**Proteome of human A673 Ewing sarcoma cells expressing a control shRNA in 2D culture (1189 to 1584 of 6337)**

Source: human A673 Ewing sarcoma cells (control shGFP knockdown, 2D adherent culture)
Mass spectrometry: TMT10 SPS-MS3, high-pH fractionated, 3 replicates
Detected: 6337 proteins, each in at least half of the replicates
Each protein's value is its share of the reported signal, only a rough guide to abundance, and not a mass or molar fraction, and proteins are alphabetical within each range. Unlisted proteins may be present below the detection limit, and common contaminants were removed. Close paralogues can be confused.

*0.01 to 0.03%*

| symbol | protein name |
| --- | --- |
| AASDHPPT | L-aminoadipate-semialdehyde dehydrogenase-phosphopantetheinyl transferase |
| ABCB6 | ATP-binding cassette sub-family B member 6 |
| ABCC1 | Multidrug resistance-associated protein 1 |
| ABCC4 | ATP-binding cassette sub-family C member 4 |
| ABHD10 | Palmitoyl-protein thioesterase ABHD10, mitochondrial |
| ACACA | Acetyl-CoA carboxylase 1 |
| ACAD9 | Complex I assembly factor ACAD9, mitochondrial |
| ACOT13 | Acyl-coenzyme A thioesterase 13 |
| ADD1 | Alpha-adducin |
| ADNP | Activity-dependent neuroprotector homeobox protein |
| ADRM1 | Proteasomal ubiquitin receptor ADRM1 |
| AGK | Acylglycerol kinase, mitochondrial |
| AHCTF1 | Protein ELYS |
| AK2 | Adenylate kinase 2, mitochondrial |
| AKAP9 | A-kinase anchor protein 9 |
| AKR1A1 | Aldo-keto reductase family 1 member A1 |
| AKR1B1 | Aldo-keto reductase family 1 member B1 |
| ALDH1B1 | Aldehyde dehydrogenase X, mitochondrial |
| ALG1 | Chitobiosyldiphosphodolichol beta-mannosyltransferase |
| ANP32B | Acidic leucine-rich nuclear phosphoprotein 32 family member B |
| AP3M1 | AP-3 complex subunit mu-1 |
| APP | Amyloid-beta precursor protein |
| APRT | Adenine phosphoribosyltransferase |
| ARF6 | ADP-ribosylation factor 6 |
| ARFGAP2 | ADP-ribosylation factor GTPase-activating protein 2 |
| ARGLU1 | Arginine and glutamate-rich protein 1 |
| ARHGAP17 | Rho GTPase-activating protein 17 |
| ARL6IP1 | ADP-ribosylation factor-like protein 6-interacting protein 1 |
| ARMC6 | Armadillo repeat-containing protein 6 |
| ARMT1 | Damage-control phosphatase ARMT1 |
| ARPC1B | Actin-related protein 2/3 complex subunit 1B |
| ARPC3 | Actin-related protein 2/3 complex subunit 3 |
| ASH2L | Set1/Ash2 histone methyltransferase complex subunit ASH2 |
| ASMTL | Probable bifunctional dTTP/UTP pyrophosphatase/methyltransferase protein |
| ATAD1 | Outer mitochondrial transmembrane helix translocase |
| ATG3 | Ubiquitin-like-conjugating enzyme ATG3 |
| ATP5MG | ATP synthase F(0) complex subunit g, mitochondrial |
| ATP6AP1 | V-type proton ATPase subunit S1 |
| ATP6V0A1 | V-type proton ATPase 116 kDa subunit a 1 |
| ATP6V0D1 | V-type proton ATPase subunit d 1 |
| AUP1 | Lipid droplet-regulating VLDL assembly factor AUP1 |
| BAG2 | BAG family molecular chaperone regulator 2 |
| BAG6 | Large proline-rich protein BAG6 |
| BIRC6 | Dual E2 ubiquitin-conjugating enzyme/E3 ubiquitin-protein ligase BIRC6 |
| BPNT2 | Golgi-resident adenosine 3',5'-bisphosphate 3'-phosphatase |
| BPTF | Nucleosome-remodeling factor subunit BPTF |
| CACNA2D1 | Voltage-dependent calcium channel subunit alpha-2/delta-1 |
| CALU | Calumenin |
| CBX3 | Chromobox protein homolog 3 |
| CBX5 | Chromobox protein homolog 5 |
| CCAR1 | Cell division cycle and apoptosis regulator protein 1 |
| CCNB1 | G2/mitotic-specific cyclin-B1 |
| CD46 | Membrane cofactor protein |
| CD59 | CD59 glycoprotein |
| CD63 | CD63 antigen |
| CDC42BPB | Serine/threonine-protein kinase MRCK beta |
| CDC5L | Cell division cycle 5-like protein |
| CDK11B | Cyclin-dependent kinase 11B |
| CDS2 | Phosphatidate cytidylyltransferase 2 |
| CELF1 | CUGBP Elav-like family member 1 |
| CHAF1B | Chromatin assembly factor 1 subunit B |
| CHEK2 | Serine/threonine-protein kinase Chk2 |
| CLCC1 | Chloride channel CLIC-like protein 1 |
| CLPTM1 | Putative lipid scramblase CLPTM1 |
| CLPTM1L | Lipid scramblase CLPTM1L |
| CLPX | ATP-dependent clpX-like chaperone, mitochondrial |
| CMSS1 | Protein CMSS1 |
| CNBP | CCHC-type zinc finger nucleic acid binding protein |
| CNN3 | Calponin-3 |
| COLGALT1 | Procollagen galactosyltransferase 1 |
| COPE | Coatomer subunit epsilon |
| COPG2 | Coatomer subunit gamma-2 |
| COPS4 | COP9 signalosome complex subunit 4 |
| COPS5 | COP9 signalosome complex subunit 5 |
| COPS6 | COP9 signalosome complex subunit 6 |
| CRNKL1 | Crooked neck-like protein 1 |
| CSTB | Cystatin-B |
| CTNNA1 | Catenin alpha-1 |
| CTNND1 | Catenin delta-1 |
| CTSA | Lysosomal protective protein |
| CTTN | Src substrate cortactin |
| CUL4A | Cullin-4A |
| CWC22 | Pre-mRNA-splicing factor CWC22 homolog |
| CYB5B | Cytochrome b5 type B |
| DCAF13 | DDB1- and CUL4-associated factor 13 |
| DCC | Netrin receptor DCC |
| DCTN2 | Dynactin subunit 2 |
| DCUN1D5 | DCN1-like protein 5 |
| DDX20 | Probable ATP-dependent RNA helicase DDX20 |
| DDX49 | Probable ATP-dependent RNA helicase DDX49 |
| DDX50 | ATP-dependent RNA helicase DDX50 |
| DDX54 | ATP-dependent RNA helicase DDX54 |
| DDX56 | Probable ATP-dependent RNA helicase DDX56 |
| DEK | Protein DEK |
| DHX16 | Pre-mRNA-splicing factor ATP-dependent RNA helicase DHX16 |
| DHX29 | ATP-dependent RNA helicase DHX29 |
| DHX37 | Probable ATP-dependent RNA helicase DHX37 |
| DHX38 | Pre-mRNA-splicing factor ATP-dependent RNA helicase PRP16 |
| DIS3L2 | DIS3-like exonuclease 2 |
| DPYSL3 | Dihydropyrimidinase-related protein 3 |
| DRG2 | Developmentally-regulated GTP-binding protein 2 |
| DUT | Deoxyuridine 5'-triphosphate nucleotidohydrolase, mitochondrial |
| DYNC1LI2 | Cytoplasmic dynein 1 light intermediate chain 2 |
| EFL1 | Elongation factor-like GTPase 1 |
| EHD1 | EH domain-containing protein 1 |
| EIF2B3 | Translation initiation factor eIF2B subunit gamma |
| EIF2B5 | Translation initiation factor eIF2B subunit epsilon |
| EIF3K | Eukaryotic translation initiation factor 3 subunit K |
| EIF6 | Eukaryotic translation initiation factor 6 |
| EMD | Emerin |
| EPHX1 | Epoxide hydrolase 1 |
| ERGIC3 | Endoplasmic reticulum-Golgi intermediate compartment protein 3 |
| ERLIN2 | Erlin-2 |
| ERP44 | Endoplasmic reticulum resident protein 44 |
| ESYT2 | Extended synaptotagmin-2 |
| EXOC5 | Exocyst complex component 5 |
| EXOSC2 | Exosome complex component RRP4 |
| EXOSC7 | Exosome complex component RRP42 |
| EXOSC9 | Exosome complex component RRP45 |
| FADS1 | Acyl-CoA (8-3)-desaturase |
| FAF2 | FAS-associated factor 2 |
| FAM162A | Protein FAM162A |
| FCGRT | IgG receptor FcRn large subunit p51 |
| FHOD1 | FH1/FH2 domain-containing protein 1 |
| FLAD1 | FAD synthase |
| FMR1 | Fragile X messenger ribonucleoprotein 1 |
| GEMIN4 | Gem-associated protein 4 |
| GET3 | ATPase GET3 |
| GFUS | GDP-L-fucose synthase |
| GGCT | Gamma-glutamylcyclotransferase |
| GHITM | Growth hormone-inducible transmembrane protein |
| GLOD4 | Glyoxalase domain-containing protein 4 |
| GMPR2 | GMP reductase 2 |
| GNAI3 | Guanine nucleotide-binding protein G(i) subunit alpha-3 |
| GNL1 | Guanine nucleotide-binding protein-like 1 |
| GNL3 | Guanine nucleotide-binding protein-like 3 |
| GOLGB1 | Golgin subfamily B member 1 |
| GPC6 | Glypican-6 |
| GRWD1 | Glutamate-rich WD repeat-containing protein 1 |
| GSTO1 | Glutathione S-transferase omega-1 |
| GTF3C4 | General transcription factor 3C polypeptide 4 |
| H2AZ1 | Histone H2A.Z |
| H2BC26 | Histone H2B type 3-B |
| HDGFL2 | Hepatoma-derived growth factor-related protein 2 |
| HEATR3 | HEAT repeat-containing protein 3 |
| HECTD1 | E3 ubiquitin-protein ligase HECTD1 |
| HINT1 | Adenosine 5'-monophosphoramidase HINT1 |
| HMGB2 | High mobility group protein B2 |
| HMGN1 | Non-histone chromosomal protein HMG-14 |
| HNRNPA0 | Heterogeneous nuclear ribonucleoprotein A0 |
| HNRNPDL | Heterogeneous nuclear ribonucleoprotein D-like |
| HNRNPLL | Heterogeneous nuclear ribonucleoprotein L-like |
| HP1BP3 | Heterochromatin protein 1-binding protein 3 |
| HTT | Huntingtin |
| IGF2BP2 | Insulin-like growth factor 2 mRNA-binding protein 2 |
| IGF2BP3 | Insulin-like growth factor 2 mRNA-binding protein 3 |
| INTS3 | Integrator complex subunit 3 |
| IQGAP2 | Ras GTPase-activating-like protein IQGAP2 |
| ISOC1 | Isochorismatase domain-containing protein 1 |
| ITM2A | Integral membrane protein 2A |
| KDM3B | Lysine-specific demethylase 3B |
| KDSR | 3-ketodihydrosphingosine reductase |
| KHDRBS1 | KH domain-containing, RNA-binding, signal transduction-associated protein 1 |
| KIDINS220 | Kinase D-interacting substrate of 220 kDa |
| KIF20A | Kinesin-like protein KIF20A |
| KIF2A | Kinesin-like protein KIF2A |
| KIFBP | KIF-binding protein |
| KIFC1 | Kinesin-like protein KIFC1 |
| KMO | Kynurenine 3-monooxygenase |
| KPNA1 | Importin subunit alpha-5 |
| KPNA4 | Importin subunit alpha-3 |
| LAMB1 | Laminin subunit beta-1 |
| LAMP1 | Lysosome-associated membrane glycoprotein 1 |
| LAS1L | Ribosomal biogenesis protein LAS1L |
| LEMD2 | LEM domain-containing protein 2 |
| LNPK | Endoplasmic reticulum junction formation protein lunapark |
| LPCAT1 | Lysophosphatidylcholine acyltransferase 1 |
| LRP1 | Prolow-density lipoprotein receptor-related protein 1 |
| LRRC47 | Leucine-rich repeat-containing protein 47 |
| LRWD1 | Leucine-rich repeat and WD repeat-containing protein 1 |
| LSAMP | Limbic system-associated membrane protein |
| LUC7L | Putative RNA-binding protein Luc7-like 1 |
| LYAR | Cell growth-regulating nucleolar protein |
| M6PR | Cation-dependent mannose-6-phosphate receptor |
| MADD | MAP kinase-activating death domain protein |
| MAN2A1 | Alpha-mannosidase 2 |
| MAP4 | Microtubule-associated protein 4 |
| MAT2B | Methionine adenosyltransferase 2 subunit beta |
| MFN2 | Mitofusin-2 |
| MMS19 | MMS19 nucleotide excision repair protein homolog |
| MOB1B | MOB kinase activator 1B |
| MON2 | Protein MON2 homolog |
| MRPL24 | Large ribosomal subunit protein uL24m |
| MRPL39 | Large ribosomal subunit protein mL39 |
| MRPS22 | Small ribosomal subunit protein mS22 |
| MRPS5 | Small ribosomal subunit protein uS5m |
| MTAP | S-methyl-5'-thioadenosine phosphorylase |
| MTCH1 | Mitochondrial carrier homolog 1 |
| MTPAP | Poly(A) RNA polymerase, mitochondrial |
| MVD | Diphosphomevalonate decarboxylase |
| MYL6 | Myosin light polypeptide 6 |
| NAA50 | N-alpha-acetyltransferase 50 |
| NAE1 | NEDD8-activating enzyme E1 regulatory subunit |
| NANS | N-acetylneuraminate-9-phosphate synthase |
| NCAPG2 | Condensin-2 complex subunit G2 |
| NCAPH | Condensin complex subunit 2 |
| NCSTN | Nicastrin |
| NDUFV1 | NADH dehydrogenase [ubiquinone] flavoprotein 1, mitochondrial |
| NELFB | Negative elongation factor B |
| NELFCD | Negative elongation factor C/D |
| NEMF | Ribosome quality control complex subunit NEMF |
| NIFK | MKI67 FHA domain-interacting nucleolar phosphoprotein |
| NIPBL | Nipped-B-like protein |
| NIT2 | Omega-amidase NIT2 |
| NKRF | NF-kappa-B-repressing factor |
| NOC4L | Nucleolar complex protein 4 homolog |
| NOL10 | Nucleolar protein 10 |
| NOL6 | Nucleolar protein 6 |
| NRAS | GTPase NRas |
| NT5DC1 | 5'-nucleotidase domain-containing protein 1 |
| NUDT21 | Cleavage and polyadenylation specificity factor subunit 5 |
| NUP107 | Nuclear pore complex protein Nup107 |
| NUP188 | Nucleoporin NUP188 |
| NUP85 | Nuclear pore complex protein Nup85 |
| NUP98 | Nuclear pore complex protein Nup98-Nup96 |
| NXF1 | Nuclear RNA export factor 1 |
| OAT | Ornithine aminotransferase, mitochondrial |
| OCIAD2 | OCIA domain-containing protein 2 |
| OGT | UDP-N-acetylglucosamine--peptide N-acetylglucosaminyltransferase 110 kDa subunit |
| ORC3 | Origin recognition complex subunit 3 |
| OSBP | Oxysterol-binding protein 1 |
| PAF1 | RNA polymerase II-associated factor 1 homolog |
| PAIP1 | Polyadenylate-binding protein-interacting protein 1 |
| PAK1IP1 | p21-activated protein kinase-interacting protein 1 |
| PANK4 | 4'-phosphopantetheine phosphatase |
| PARN | Poly(A)-specific ribonuclease PARN |
| PC | Pyruvate carboxylase, mitochondrial |
| PCDH7 | Protocadherin-7 |
| PDHA1 | Pyruvate dehydrogenase E1 component subunit alpha, somatic form, mitochondrial |
| PEPD | Xaa-Pro dipeptidase |
| PFDN5 | Prefoldin subunit 5 |
| PGRMC2 | Membrane-associated progesterone receptor component 2 |
| PHF6 | PHD finger protein 6 |
| PI4K2A | Phosphatidylinositol 4-kinase type 2-alpha |
| PICALM | Phosphatidylinositol-binding clathrin assembly protein |
| PITPNA | Phosphatidylinositol transfer protein alpha isoform |
| PITRM1 | Presequence protease, mitochondrial |
| PKN2 | Serine/threonine-protein kinase N2 |
| PKP1 | Plakophilin-1 |
| PLOD1 | Procollagen-lysine,2-oxoglutarate 5-dioxygenase 1 |
| PMPCA | Mitochondrial-processing peptidase subunit alpha |
| PMPCB | Mitochondrial-processing peptidase subunit beta |
| PNO1 | RNA-binding protein PNO1 |
| POLR3A | DNA-directed RNA polymerase III subunit RPC1 |
| POP1 | Ribonucleases P/MRP protein subunit POP1 |
| PPAN | Suppressor of SWI4 1 homolog |
| PPAT | Amidophosphoribosyltransferase |
| PPIL4 | Peptidyl-prolyl cis-trans isomerase-like 4 |
| PPP2R1B | Serine/threonine-protein phosphatase 2A 65 kDa regulatory subunit A beta isoform |
| PPP6C | Serine/threonine-protein phosphatase 6 catalytic subunit |
| PRDX4 | Peroxiredoxin-4 |
| PREB | Guanine nucleotide-exchange factor SEC12 |
| PRIM1 | DNA primase small subunit |
| PRKACA | cAMP-dependent protein kinase catalytic subunit alpha |
| PRKAR1A | cAMP-dependent protein kinase type I-alpha regulatory subunit |
| PRKCI | Protein kinase C iota type |
| PRKD1 | Serine/threonine-protein kinase D1 |
| PRPSAP2 | Phosphoribosyl pyrophosphate synthase-associated protein 2 |
| PRRC1 | Protein PRRC1 |
| PSMB7 | Proteasome subunit beta type-7 |
| PSMD8 | 26S proteasome non-ATPase regulatory subunit 8 |
| PSMG2 | Proteasome assembly chaperone 2 |
| PSPH | Phosphoserine phosphatase |
| PTGFRN | Prostaglandin F2 receptor negative regulator |
| PTPA | Serine/threonine-protein phosphatase 2A activator |
| PTPRS | Receptor-type tyrosine-protein phosphatase S |
| PTRH2 | Peptidyl-tRNA hydrolase 2, mitochondrial |
| PUM1 | Pumilio homolog 1 |
| PYCR2 | Pyrroline-5-carboxylate reductase 2 |
| QSOX2 | Sulfhydryl oxidase 2 |
| RAB34 | Ras-related protein Rab-34 |
| RAB35 | Ras-related protein Rab-35 |
| RAB3D | Ras-related protein Rab-3D |
| RAB3GAP1 | Rab3 GTPase-activating protein catalytic subunit |
| RAB5C | Ras-related protein Rab-5C |
| RAD23B | UV excision repair protein RAD23 homolog B |
| RALA | Ras-related protein Ral-A |
| RANBP1 | Ran-specific GTPase-activating protein |
| RAP1GAP | Rap1 GTPase-activating protein 1 |
| RBBP7 | Histone-binding protein RBBP7 |
| RBM4 | RNA-binding protein 4 |
| REEP5 | Receptor expression-enhancing protein 5 |
| RER1 | Protein RER1 |
| RHEB | GTP-binding protein Rheb |
| RNASEH2B | Ribonuclease H2 subunit B |
| RNMT | mRNA cap guanine-N(7) methyltransferase |
| ROCK2 | Rho-associated protein kinase 2 |
| RPA2 | Replication protein A 32 kDa subunit |
| RPF2 | Ribosome production factor 2 homolog |
| RPL29 | Large ribosomal subunit protein eL29 |
| RPL36A | Large ribosomal subunit protein eL42 |
| RPL37 | Large ribosomal subunit protein eL37 |
| RPL38 | Large ribosomal subunit protein eL38 |
| RPLP1 | Large ribosomal subunit protein P1 |
| RPP30 | Ribonuclease P protein subunit p30 |
| RPS14 | Small ribosomal subunit protein uS11 |
| RPS20 | Small ribosomal subunit protein uS10 |
| RPS21 | Small ribosomal subunit protein eS21 |
| RPS27L | Ribosomal protein eS27-like |
| RPS6KA3 | Ribosomal protein S6 kinase alpha-3 |
| SARS2 | Serine--tRNA ligase, mitochondrial |
| SCAMP3 | Secretory carrier-associated membrane protein 3 |
| SCARB1 | Scavenger receptor class B member 1 |
| SEC11A | Signal peptidase complex catalytic subunit SEC11A |
| SEC13 | Protein SEC13 homolog |
| SEC23B | Protein transport protein Sec23B |
| SEH1L | Nucleoporin SEH1 |
| SEPTIN10 | Septin-10 |
| SEPTIN9 | Septin-9 |
| SF3A3 | Splicing factor 3A subunit 3 |
| SGPL1 | Sphingosine-1-phosphate lyase 1 |
| SIRPA | Tyrosine-protein phosphatase non-receptor type substrate 1 |
| SKIC2 | Superkiller complex protein 2 |
| SLC16A1 | Monocarboxylate transporter 1 |
| SLC1A4 | Neutral amino acid transporter A |
| SLC25A13 | Electrogenic aspartate/glutamate antiporter SLC25A13, mitochondrial |
| SLC25A19 | Mitochondrial thiamine pyrophosphate carrier |
| SLC25A4 | ADP/ATP translocase 1 |
| SLC27A4 | Long-chain fatty acid transport protein 4 |
| SLC2A1 | Solute carrier family 2, facilitated glucose transporter member 1 |
| SLC5A6 | Sodium-dependent multivitamin transporter |
| SMARCA1 | SWI/SNF-related matrix-associated actin-dependent regulator of chromatin subfamily A member 1 |
| SMPD4 | Sphingomyelin phosphodiesterase 4 |
| SNAP23 | Synaptosomal-associated protein 23 |
| SNRPB | Small nuclear ribonucleoprotein-associated proteins B and B' |
| SNRPD1 | Small nuclear ribonucleoprotein Sm D1 |
| SNRPE | Small nuclear ribonucleoprotein E |
| SNX18 | Sorting nexin-18 |
| SNX6 | Sorting nexin-6 |
| SOAT1 | Sterol O-acyltransferase 1 |
| SPEN | Msx2-interacting protein |
| SQLE | Squalene monooxygenase |
| SRP14 | Signal recognition particle 14 kDa protein |
| SRP9 | Signal recognition particle 9 kDa protein |
| SRSF10 | Serine/arginine-rich splicing factor 10 |
| SSR4 | Translocon-associated protein subunit delta |
| STAT3 | Signal transducer and activator of transcription 3 |
| SUB1 | Activated RNA polymerase II transcriptional coactivator p15 |
| SUCLA2 | Succinate--CoA ligase [ADP-forming] subunit beta, mitochondrial |
| SYT1 | Synaptotagmin-1 |
| TAGLN2 | Transgelin-2 |
| TBCB | Tubulin-folding cofactor B |
| TBL1XR1 | F-box-like/WD repeat-containing protein TBL1XR1 |
| TCERG1 | Transcription elongation regulator 1 |
| TEX10 | Testis-expressed protein 10 |
| THEM6 | Protein THEM6 |
| THOC1 | THO complex subunit 1 |
| THOC5 | THO complex subunit 5 |
| TIMM21 | Mitochondrial import inner membrane translocase subunit Tim21 |
| TK1 | Thymidine kinase, cytosolic |
| TM9SF2 | Transmembrane 9 superfamily member 2 |
| TM9SF4 | Transmembrane 9 superfamily member 4 |
| TMED4 | Transmembrane emp24 domain-containing protein 4 |
| TOR1AIP2 | Torsin-1A-interacting protein 2 |
| TP53BP1 | TP53-binding protein 1 |
| TRIP13 | Pachytene checkpoint protein 2 homolog |
| TRMT1 | tRNA (guanine(26)-N(2))-dimethyltransferase |
| TSFM | Elongation factor Ts, mitochondrial |
| TTYH3 | Protein tweety homolog 3 |
| TXNDC5 | Thioredoxin domain-containing protein 5 |
| UBA5 | Ubiquitin-like modifier-activating enzyme 5 |
| UBAP2L | Ubiquitin-associated protein 2-like |
| UBE2K | Ubiquitin-conjugating enzyme E2 K |
| UBE2N | Ubiquitin-conjugating enzyme E2 N |
| UBLCP1 | Ubiquitin-like domain-containing CTD phosphatase 1 |
| UBXN4 | UBX domain-containing protein 4 |
| UFD1 | Ubiquitin recognition factor in ER-associated degradation protein 1 |
| URB1 | Nucleolar pre-ribosomal-associated protein 1 |
| USP39 | Ubiquitin carboxyl-terminal hydrolase 39 |
| VBP1 | Prefoldin subunit 3 |
| VRK1 | Serine/threonine-protein kinase VRK1 |
| VTA1 | Vacuolar protein sorting-associated protein VTA1 homolog |
| WASHC5 | WASH complex subunit 5 |
| WDFY1 | WD repeat and FYVE domain-containing protein 1 |
| WDR18 | WD repeat-containing protein 18 |
| WDR5 | WD repeat-containing protein 5 |
| WDR82 | WD repeat-containing protein 82 |
| WNK1 | Serine/threonine-protein kinase WNK1 |
| XAB2 | Pre-mRNA-splicing factor SYF1 |
| YTHDC1 | YTH domain-containing protein 1 |
| YTHDF3 | YTH domain-containing family protein 3 |
| ZFR | Zinc finger RNA-binding protein |
| ZNF318 | Zinc finger protein 318 |
| ZNF326 | DBIRD complex subunit ZNF326 |
| ZNF638 | Zinc finger protein 638 |
| ZW10 | Centromere/kinetochore protein zw10 homolog |